Title: Drosophila melanogaster CG7484 protein (CG7484)

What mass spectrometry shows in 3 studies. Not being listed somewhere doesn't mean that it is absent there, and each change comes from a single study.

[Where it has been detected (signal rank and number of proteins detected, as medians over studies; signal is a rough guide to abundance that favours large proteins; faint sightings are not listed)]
• male accessory gland	rank 670 of 1500 (1 study)
• whole body	rank 2000 of 3100 (1 study)

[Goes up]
• salm knockdown vs wild type [indirect flight muscles of adult Drosophila melanogaster]: 1.8-fold (n=2)